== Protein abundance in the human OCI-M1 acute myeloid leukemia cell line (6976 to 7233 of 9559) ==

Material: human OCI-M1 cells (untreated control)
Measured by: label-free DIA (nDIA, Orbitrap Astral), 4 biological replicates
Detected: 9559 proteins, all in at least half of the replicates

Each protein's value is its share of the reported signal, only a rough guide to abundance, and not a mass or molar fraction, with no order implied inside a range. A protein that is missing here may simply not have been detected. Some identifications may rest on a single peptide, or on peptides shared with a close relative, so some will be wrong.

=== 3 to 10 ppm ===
gene,name
ABCG2,Broad substrate specificity ATP-binding cassette transporter ABCG2
ABHD17A,Alpha/beta hydrolase domain-containing protein 17A
ABHD4,(Lyso)-N-acylphosphatidylethanolamine lipase
ACVR1B,Activin receptor type-1B
ADAM28,Disintegrin and metalloproteinase domain-containing protein 28
ADAP2,Arf-GAP with dual PH domain-containing protein 2
ADH1C,Alcohol dehydrogenase 1C
AEBP2,Zinc finger protein AEBP2
ALG13,UDP-N-acetylglucosamine transferase subunit ALG13
ANGEL2,Protein angel homolog 2
ANKRD44,Serine/threonine-protein phosphatase 6 regulatory ankyrin repeat subunit B
APPL2,DCC-interacting protein 13-beta
ARF1,ADP-ribosylation factor 1
ARHGAP11A,Rho GTPase-activating protein 11A
ARHGEF40,Rho guanine nucleotide exchange factor 40
ARID4A,AT-rich interactive domain-containing protein 4A
ATG2B,Autophagy-related protein 2 homolog B
ATP7B,Copper-transporting ATPase 2
ATP9B,Probable phospholipid-transporting ATPase IIB
BBS7,BBSome complex member BBS7
BCL3,B-cell lymphoma 3 protein
BIN2,Bridging integrator 2
C4A,Complement C4-A
C5orf24,UPF0461 protein C5orf24
C6orf120,UPF0669 protein C6orf120
C7orf25,UPF0415 protein C7orf25
C9orf40,Uncharacterized protein C9orf40
C9orf72,Guanine nucleotide exchange factor C9orf72
CAAP1,Caspase activity and apoptosis inhibitor 1
CAMK2B,Calcium/calmodulin-dependent protein kinase type II subunit beta
CDIN1,CDAN1-interacting nuclease 1
CDKN2AIPNL,CDKN2AIP N-terminal-like protein
CDKN2D,Cyclin-dependent kinase 4 inhibitor D
CDT1,DNA replication factor Cdt1
CENATAC,Centrosomal AT-AC splicing factor
CENPK,Centromere protein K
CES3,Carboxylesterase 3
CHD9,Chromodomain-helicase-DNA-binding protein 9
CHFR,E3 ubiquitin-protein ligase CHFR
CHMP2B,Charged multivesicular body protein 2b
CLCN2,Chloride channel protein 2
CLK2,Dual specificity protein kinase CLK2
COPRS,Coordinator of PRMT5 and differentiation stimulator
COQ10B,"Coenzyme Q-binding protein COQ10 homolog B, mitochondrial"
CPTP,Ceramide-1-phosphate transfer protein
CROCC,Rootletin
CSNK1G2,Casein kinase I isoform gamma-2
CTBS,Di-N-acetylchitobiase
CTTNBP2,Cortactin-binding protein 2
CWF19L2,CWF19-like protein 2
CYBRD1,Plasma membrane ascorbate-dependent reductase CYBRD1
CYLD,Ubiquitin carboxyl-terminal hydrolase CYLD
DAB2,Disabled homolog 2
DAB2IP,Disabled homolog 2-interacting protein
DCP1B,mRNA-decapping enzyme 1B
DDIT4,DNA damage-inducible transcript 4 protein
DOK1,Docking protein 1
DOP1A,Protein DOP1A
DXO,Decapping and exoribonuclease protein
DYNC2I2,Cytoplasmic dynein 2 intermediate chain 2
DYSF,Dysferlin
E2F3,Transcription factor E2F3
E2F5,Transcription factor E2F5
EAPP,E2F-associated phosphoprotein
ELK1,ETS domain-containing protein Elk-1
EXOC6B,Exocyst complex component 6B
EXT1,Exostosin-1
FAM133A,Protein FAM133A
FAM3A,Protein FAM3A
FAM78A,Protein FAM78A
FAM98C,Protein FAM98C
FBH1,F-box DNA helicase 1
FERRY3,Ferry endosomal RAB5 effector complex subunit 3
FEV,Protein FEV
FLVCR1,Choline/ethanolamine transporter FLVCR1
G2E3,G2/M phase-specific E3 ubiquitin-protein ligase
GAB1,GRB2-associated-binding protein 1
GALNS,N-acetylgalactosamine-6-sulfatase
GCSAML,Germinal center-associated signaling and motility-like protein
GDPGP1,GDP-D-glucose phosphorylase 1
GK2,Glycerol kinase 2
GLCE,D-glucuronyl C5-epimerase
GLMP,Glycosylated lysosomal membrane protein
GLRX2,"Glutaredoxin-2, mitochondrial"
GPSM1,G-protein-signaling modulator 1
GTF3A,Transcription factor IIIA
HDAC4,Histone deacetylase 4
HIGD2A,"HIG1 domain family member 2A, mitochondrial"
HMGCR,3-hydroxy-3-methylglutaryl-coenzyme A reductase
HMGN2,Non-histone chromosomal protein HMG-17
HSP90AA4P,Putative heat shock protein HSP 90-alpha A4
ICE2,Little elongation complex subunit 2
IFNGR1,Interferon gamma receptor 1
IFT20,Intraflagellar transport protein 20 homolog
IKZF5,Zinc finger protein Pegasus
IL1RN,Interleukin-1 receptor antagonist protein
IL27RA,Interleukin-27 receptor subunit alpha
IMMP2L,Mitochondrial inner membrane protease subunit 2
IQGAP3,Ras GTPase-activating-like protein IQGAP3
ITFG1,T-cell immunomodulatory protein
ITFG2,KICSTOR complex protein ITFG2
ITGB7,Integrin beta-7
KAT6B,Histone acetyltransferase KAT6B
KATNAL1,Katanin p60 ATPase-containing subunit A-like 1
KCTD1,BTB/POZ domain-containing protein KCTD1
KCTD12,BTB/POZ domain-containing protein KCTD12
KCTD3,BTB/POZ domain-containing protein KCTD3
KIAA1586,E3 SUMO-protein ligase KIAA1586
KIF13A,Kinesin-like protein KIF13A
KLF1,Krueppel-like factor 1
LIN52,Protein lin-52 homolog
LRP5,Low-density lipoprotein receptor-related protein 5
LRP6,Low-density lipoprotein receptor-related protein 6
LRR1,Leucine-rich repeat protein 1
MAD2L2,Mitotic spindle assembly checkpoint protein MAD2B
MAP3K3,Mitogen-activated protein kinase kinase kinase 3
MAP4K3,Mitogen-activated protein kinase kinase kinase kinase 3
MAPDA,N6-Methyl-AMP deaminase
MAPKAP1,Target of rapamycin complex 2 subunit MAPKAP1
MARCHF6,E3 ubiquitin-protein ligase MARCHF6
MAST4,Microtubule-associated serine/threonine-protein kinase 4
MAT1A,S-adenosylmethionine synthase isoform type-1
MBNL3,Muscleblind-like protein 3
MED7,Mediator of RNA polymerase II transcription subunit 7
METTL18,Histidine protein methyltransferase 1 homolog
MGAT3,"Beta-1,4-mannosyl-glycoprotein 4-beta-N-acetylglucosaminyltransferase"
MITF,Microphthalmia-associated transcription factor
MOB3A,MOB kinase activator 3A
MOB3B,MOB kinase activator 3B
MTCL1,Microtubule cross-linking factor 1
MTFMT,"Methionyl-tRNA formyltransferase, mitochondrial"
MTRF1,"Peptide chain release factor 1, mitochondrial"
MTRR,Methionine synthase reductase
MTX3,Metaxin-3
MUTYH,Adenine DNA glycosylase
MYBL2,Myb-related protein B
MYSM1,Deubiquitinase MYSM1
N4BP2,NEDD4-binding protein 2
NDST1,Bifunctional heparan sulfate N-deacetylase/N-sulfotransferase 1
NEMP1,Nuclear envelope integral membrane protein 1
NIN,Ninein
NPM2,Nucleoplasmin-2
NRBP2,Nuclear receptor-binding protein 2
NSUN3,"tRNA (cytosine(34)-C(5))-methyltransferase, mitochondrial"
NTAQ1,Protein N-terminal glutamine amidohydrolase
NUDT6,Nucleoside diphosphate-linked moiety X motif 6
NYNRIN,Protein NYNRIN
OPHN1,Oligophrenin-1
PAIP2,Polyadenylate-binding protein-interacting protein 2
PEAK1,Inactive tyrosine-protein kinase PEAK1
PHF21A,PHD finger protein 21A
PHYKPL,5-phosphohydroxy-L-lysine phospho-lyase
PIAS1,E3 SUMO-protein ligase PIAS1
PIAS4,E3 SUMO-protein ligase PIAS4
PIGL,N-acetylglucosaminyl-phosphatidylinositol de-N-acetylase
PIK3C2B,Phosphatidylinositol 4-phosphate 3-kinase C2 domain-containing subunit beta
PIP4P2,"Type 2 phosphatidylinositol 4,5-bisphosphate 4-phosphatase"
PLD1,Phospholipase D1
PLSCR3,Phospholipid scramblase 3
PMFBP1,Polyamine-modulated factor 1-binding protein 1
POC5,Centrosomal protein POC5
POM121,Nuclear envelope pore membrane protein POM 121
POTEJ,POTE ankyrin domain family member J
PPP1R3D,Protein phosphatase 1 regulatory subunit 3D
PRKRIP1,PRKR-interacting protein 1
PRKX,cAMP-dependent protein kinase catalytic subunit PRKX
PRR12,Proline-rich protein 12
PRR14,Proline-rich protein 14
PSEN1,Presenilin-1
PTPN13,Tyrosine-protein phosphatase non-receptor type 13
R3HDM1,R3H domain-containing protein 1
RAB20,Ras-related protein Rab-20
RAD17,Cell cycle checkpoint protein RAD17
RAD54L2,Helicase ARIP4
RBMS1,"RNA-binding motif, single-stranded-interacting protein 1"
RBSN,Rabenosyn-5
REEP6,Receptor expression-enhancing protein 6
RGL2,Ral guanine nucleotide dissociation stimulator-like 2
RGS18,Regulator of G-protein signaling 18
RNF13,E3 ubiquitin-protein ligase RNF13
RP9,Retinitis pigmentosa 9 protein
SDCCAG8,Serologically defined colon cancer antigen 8
SENP7,Sentrin-specific protease 7
SH3BP2,SH3 domain-binding protein 2
SIDT2,SID1 transmembrane family member 2
SIRT6,NAD-dependent protein deacylase sirtuin-6
SLC15A4,Solute carrier family 15 member 4
SLC16A7,Monocarboxylate transporter 2
SLC35C2,Solute carrier family 35 member C2
SLC6A19,Sodium-dependent neutral amino acid transporter B(0)AT1
SNAPC4,snRNA-activating protein complex subunit 4
SNX33,Sorting nexin-33
SOX21,Transcription factor SOX-21
SPATS2L,SPATS2-like protein
SPIN4,Spindlin-4
SPOP,Speckle-type POZ protein
SSX2IP,Afadin- and alpha-actinin-binding protein
ST7L,Suppressor of tumorigenicity 7 protein-like
STIL,SCL-interrupting locus protein
STIMATE,Store-operated calcium entry regulator STIMATE
STK17B,Serine/threonine-protein kinase 17B
STXBP5L,Syntaxin-binding protein 5-like
SUCNR1,Succinate receptor 1
SULT1C4,Sulfotransferase 1C4
SUPT3H,Transcription initiation protein SPT3 homolog
SUV39H2,Histone-lysine N-methyltransferase SUV39H2
TAF1,Transcription initiation factor TFIID subunit 1
TAF9B,Transcription initiation factor TFIID subunit 9B
TAPT1,Transmembrane anterior posterior transformation protein 1 homolog
TBC1D8B,TBC1 domain family member 8B
TCF3,Transcription factor E2-alpha
TCF4,Transcription factor 4
TDRD7,Tudor domain-containing protein 7
TERF1,Telomeric repeat-binding factor 1
TFPT,TCF3 fusion partner
TGIF1,Homeobox protein TGIF1
THAP4,Peroxynitrite isomerase THAP4
TIGAR,"Fructose-2,6-bisphosphatase TIGAR"
TK2,"Thymidine kinase 2, mitochondrial"
TM7SF2,Delta(14)-sterol reductase TM7SF2
TMCO3,Transmembrane and coiled-coil domain-containing protein 3
TMEM219,Insulin-like growth factor-binding protein 3 receptor
TMEM267,Transmembrane protein 267
TMEM50B,Transmembrane protein 50B
TMEM9B,Transmembrane protein 9B
TMOD1,Tropomodulin-1
TNRC6A,Trinucleotide repeat-containing gene 6A protein
TPRN,Taperin
TTC33,Tetratricopeptide repeat protein 33
TUBE1,Tubulin epsilon chain
TVP23B,Golgi apparatus membrane protein TVP23 homolog B
UACA,Uveal autoantigen with coiled-coil domains and ankyrin repeats
UNC13B,Protein unc-13 homolog B
UQCC4,Ubiquinol-cytochrome c reductase complex assembly factor 4
URGCP,Up-regulator of cell proliferation
USB1,U6 snRNA phosphodiesterase 1
USP20,Ubiquitin carboxyl-terminal hydrolase 20
USP37,Ubiquitin carboxyl-terminal hydrolase 37
VANGL1,Vang-like protein 1
VDR,Vitamin D3 receptor
VSIR,V-type immunoglobulin domain-containing suppressor of T-cell activation
WDFY2,WD repeat and FYVE domain-containing protein 2
WDR83,WD repeat domain-containing protein 83
WDSUB1,"WD repeat, SAM and U-box domain-containing protein 1"
WHR1,Winged helix repair factor 1
WT1,Wilms tumor protein
WWP2,NEDD4-like E3 ubiquitin-protein ligase WWP2
XPA,DNA repair protein complementing XP-A cells
XRCC3,DNA repair protein XRCC3
YDJC,Carbohydrate deacetylase
YIPF1,Protein YIPF1
ZBED1,E3 SUMO-protein ligase ZBED1
ZBTB2,Zinc finger and BTB domain-containing protein 2
ZC3H12C,Probable ribonuclease ZC3H12C
ZCCHC10,Zinc finger CCHC domain-containing protein 10
ZMYND11,Zinc finger MYND domain-containing protein 11
ZNF667,Zinc finger protein 667
ZNF98,Zinc finger protein 98